== ND-B14 – Complex I-B14, Drosophila melanogaster ==

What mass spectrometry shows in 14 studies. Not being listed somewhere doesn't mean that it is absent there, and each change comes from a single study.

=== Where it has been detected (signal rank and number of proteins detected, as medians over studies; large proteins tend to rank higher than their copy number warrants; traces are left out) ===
whole body  rank 370 of 4300 (2 studies, 200 to 540)
flight muscle  rank 280 of 2200 (1 study)
head  rank 550 of 5300 (3 studies, 380 to 1500)
prepupa  rank 1000 of 6900 (1 study)
testis  rank 980 of 5700 (1 study)
midgut  rank 980 of 1900 (2 studies, 880 to 1100)
larva  rank 1800 of 5100 (2 studies, 1300 to 2400)

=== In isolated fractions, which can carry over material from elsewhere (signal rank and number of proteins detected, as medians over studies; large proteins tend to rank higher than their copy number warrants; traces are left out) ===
brain, mitochondria  rank 350 of 2000 (1 study)
L2-4 cells, membranes  rank 740 of 3900 (1 study)

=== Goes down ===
fat body of third instar Drosophila melanogaster larvae | POLγ exonuclease-deficient mtDNA mutator vs tamas wild-type control | 1.7x (n=4)
dissected guts of adult female Drosophila melanogaster | P. entomophila infection (16 h) vs uninfected | 1.9x (n=5)
indirect flight muscles of adult Drosophila melanogaster | salm knockdown vs wild type | 2.6x (n=2)
whole third instar Drosophila melanogaster larvae | POLγ exonuclease-deficient mtDNA mutator vs tamas wild-type control | 2.7x (n=4)
midguts of w1118 Drosophila melanogaster animals | 0 h RPF vs -4 h RPF | 1.7x (n=4)

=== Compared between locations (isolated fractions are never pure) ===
Drosophila melanogaster | jump muscle vs flight muscle | 11x lower (n=2)